== Serum metabolites in germ-free mice colonized with Eggerthella lenta AB12n2 versus germ-free controls (HILIC, negative ion mode) ==

Eggerthella lenta is a prevalent human gut Actinobacterium that does not metabolize sugars. It uses acetate as a carbon source and catabolizes arginine for energy. Germ-free male C57BL/6J mice were colonized for two weeks with a monoculture of the strain AB12n2, or given sterile medium. Serum was then profiled by untargeted HILIC LC-MS in negative ion mode.

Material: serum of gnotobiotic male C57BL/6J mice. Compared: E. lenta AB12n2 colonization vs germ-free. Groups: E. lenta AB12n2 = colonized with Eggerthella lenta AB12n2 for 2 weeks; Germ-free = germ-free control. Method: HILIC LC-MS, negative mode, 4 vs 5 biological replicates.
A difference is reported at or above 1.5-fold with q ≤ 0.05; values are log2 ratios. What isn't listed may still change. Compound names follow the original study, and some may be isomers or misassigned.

Of 192 compounds compared, 6 were higher and 8 lower in “E. lenta AB12n2” than in “Germ-free”.

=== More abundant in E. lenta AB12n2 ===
compound	log2_ratio	replicates_agreeing
Ribose 5-phosphate	+1.3	4/4
Cystine	+0.9	4/4
2-Phosphoglyceric acid	+0.8	4/4
Gluconic acid	+0.7	4/4
10-Hydroxydecanoic acid	+0.7	4/4
Trehalose	+0.6	4/4

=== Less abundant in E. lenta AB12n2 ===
compound	log2_ratio	replicates_agreeing
PI 18:0_20:4	-1.2	4/4
PI 34:2	-1.1	4/4
N-Acetyltyrosine	-1.1	4/4
2-Oxindole-3-acetic acid	-0.9	4/4
PI 36:4	-0.9	4/4
2,6-Dihydroxybenzoic acid	-0.9	4/4
Cholesterol sulfate	-0.8	4/4
Phenylpyruvic acid	-0.8	4/4

Higher in colonized mice are the phosphorylated intermediates ribose 5-phosphate and 2-phosphoglyceric acid, along with gluconic acid, trehalose and cystine. Phosphorylated intermediates are mainly intracellular, so they could partly come from blood cells during clotting. Lower are several phosphatidylinositols, cholesterol sulfate and the aromatic compounds N-acetyltyrosine, phenylpyruvic acid and 2-oxindole-3-acetic acid.